**Proteins captured by astrocyte-targeted TurboID proximity labelling in adult mouse cortex, compared with non-transgenic control pull-downs**

Adult mice expressed the biotin ligase TurboID in Aldh1l1-positive astrocytes. TurboID biotinylates cytosolic proteins inside the cells that express it, so biotinylated proteins pulled down from cortex with streptavidin come mainly from astrocytes. The same pull-down from mice without TurboID shows the background of naturally biotinylated and non-specifically bound proteins.

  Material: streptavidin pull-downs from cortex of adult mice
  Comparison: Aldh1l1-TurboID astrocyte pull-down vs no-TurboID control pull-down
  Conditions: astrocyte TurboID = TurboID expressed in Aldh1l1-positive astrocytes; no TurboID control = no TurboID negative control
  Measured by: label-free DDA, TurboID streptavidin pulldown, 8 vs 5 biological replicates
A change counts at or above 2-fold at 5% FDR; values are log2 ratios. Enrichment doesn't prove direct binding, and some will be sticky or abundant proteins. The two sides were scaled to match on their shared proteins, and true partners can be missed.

Of 1618 proteins compared, 64 were enriched.

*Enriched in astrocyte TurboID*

| gene | name | log2 fold change | replicates agreeing |
| --- | --- | --- | --- |
| Myo6 | Unconventional myosin-VI | +8.1 | 8/8 |
| Slc4a4 | Electrogenic sodium bicarbonate cotransporter 1 | +7.9 | 8/8 |
| Cdc42 | Cell division control protein 42 homolog | +5.0 | 7/7 |
| Cisd1 | CDGSH iron-sulfur domain-containing protein 1 | +4.5 | 8/8 |
| Slc1a2 | Excitatory amino acid transporter 2 | +4.3 | 8/8 |
| Glul | Glutamine synthetase | +4.2 | 8/8 |
| Atp6v0d1 | V-type proton ATPase subunit d 1 | +3.8 | 8/8 |
| Pebp1 | Phosphatidylethanolamine-binding protein 1 | +3.7 | 8/8 |
| Slc1a3 | Excitatory amino acid transporter 1 | +3.6 | 8/8 |
| Atp1b2 | Sodium/potassium-transporting ATPase subunit beta-2 | +3.5 | 8/8 |
| Ndufa6 | NADH dehydrogenase [ubiquinone] 1 alpha subcomplex subunit 6 | +3.5 | 6/6 |
| Ncam1 | Neural cell adhesion molecule 1 | +3.4 | 8/8 |
| Txn | Thioredoxin | +3.4 | 8/8 |
| Tom1 | Target of Myb1 membrane trafficking protein | +3.3 | 8/8 |
| Slc6a11 | Sodium- and chloride-dependent GABA transporter 3 | +3.3 | 8/8 |
| Slc3a2 | Amino acid transporter heavy chain SLC3A2 | +3.3 | 8/8 |
| Asrgl1 | Isoaspartyl peptidase/L-asparaginase | +3.0 | 8/8 |
| Sirpa | Tyrosine-protein phosphatase non-receptor type substrate 1 | +2.7 | 8/8 |
| Gja1 | Gap junction alpha-1 protein | +2.6 | 8/8 |
| Csrp1 | Cysteine and glycine-rich protein 1 | +2.5 | 8/8 |
| Mat2b | Methionine adenosyltransferase 2 subunit beta | +2.4 | 7/7 |
| Pgam1 | Phosphoglycerate mutase 1 | +2.3 | 8/8 |
| Gpm6b | Neuronal membrane glycoprotein M6-b | +2.2 | 7/7 |
| Snap25 | Synaptosomal-associated protein 25 | +2.2 | 8/8 |
| Pygb | Glycogen phosphorylase, brain form | +2.2 | 8/8 |
| Ap1m1 | AP-1 complex subunit mu-1 | +2.2 | 8/8 |
| Atp1a2 | Sodium/potassium-transporting ATPase subunit alpha-2 | +1.9 | 8/8 |
| Sorbs2 | Sorbin and SH3 domain-containing protein 2 | +1.9 | 8/8 |
| Map4 | Microtubule-associated protein 4 | +1.9 | 8/8 |
| Rpl18 | Large ribosomal subunit protein eL18 | +1.9 | 6/7 |
| Synpo | Synaptopodin | +1.9 | 8/8 |
| Hsph1 | Heat shock protein 105 kDa | +1.8 | 7/7 |
| Upf1 | Regulator of nonsense transcripts 1 | +1.8 | 8/8 |
| Grpel1 | GrpE protein homolog 1, mitochondrial | +1.7 | 7/7 |
| Efhd2 | EF-hand domain-containing protein D2 | +1.6 | 8/8 |
| Tfg | PB1 domain-containing protein | +1.6 | 6/6 |
| Tjp1 | Tight junction protein 1 | +1.5 | 8/8 |
| Cyria | CYFIP-related Rac1 interactor A | +1.5 | 8/8 |
| Myh9 | Myosin-9 | +1.5 | 8/8 |
| Atp2b1 | Plasma membrane calcium-transporting ATPase 1 | +1.5 | 8/8 |
| Vim | Vimentin | +1.4 | 8/8 |
| Gfap | Glial fibrillary acidic protein | +1.4 | 8/8 |
| Hpcal4 | Hippocalcin-like protein 4 | +1.4 | 8/8 |
| Clvs2 | Clavesin-2 | +1.4 | 8/8 |
| Psmc1 | 26S proteasome regulatory subunit 4 | +1.4 | 8/8 |
| Psmc6 | 26S proteasome regulatory subunit 10B | +1.4 | 8/8 |
| Htt | Huntingtin | +1.4 | 8/8 |
| Hspa2 | Heat shock-related 70 kDa protein 2 | +1.3 | 8/8 |
| Atpaf1 | ATP synthase mitochondrial F1 complex assembly factor 1 | +1.3 | 8/8 |
| Ahcy | Adenosylhomocysteinase | +1.2 | 8/8 |
| G3bp2 | Ras GTPase-activating protein-binding protein 2 | +1.2 | 8/8 |
| Eif3c | Eukaryotic translation initiation factor 3 subunit C | +1.2 | 8/8 |
| Mtor | Serine/threonine-protein kinase mTOR | +1.2 | 8/8 |
| Sv2a | Synaptic vesicle glycoprotein 2A | +1.2 | 8/8 |
| Pdk1 | [Pyruvate dehydrogenase (acetyl-transferring)] kinase isozyme 1, mitochondrial | +1.1 | 8/8 |
| Dctn2 | Dynactin subunit 2 | +1.1 | 8/8 |
| Eef1d | Elongation factor 1-delta | +1.0 | 8/8 |

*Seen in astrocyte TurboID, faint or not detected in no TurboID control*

| symbol | description | replicates detected |
| --- | --- | --- |
| Aqp4 | Aquaporin-4 | 8/8 |
| Ppp1r2 | Protein phosphatase inhibitor 2 | 7/8 |
| Slc38a3 | Sodium-coupled neutral amino acid transporter 3 | 8/8 |
| Slc12a2 | Solute carrier family 12 member 2 | 7/8 |
| Acot2 | Acyl-coenzyme A thioesterase 2, mitochondrial | 8/8 |
| Vat1l | Synaptic vesicle membrane protein VAT-1 homolog-like | 8/8 |
| Hepacam | Hepatic and glial cell adhesion molecule | 8/8 |

Among the most enriched proteins are classic astrocyte proteins: the bicarbonate cotransporter Slc4a4, the glutamate transporters Slc1a2 (GLT-1) and Slc1a3 (GLAST), glutamine synthetase, the GABA transporter Slc6a11, Atp1a2/Atp1b2 and connexin-43 (Gja1). Aquaporin-4, Hepacam and Slc38a3 were detected only in the astrocyte pull-downs. A few mainly neuronal proteins such as Snap25 are also enriched, which may reflect labelling at contacts with neurons or carry-over in the capture.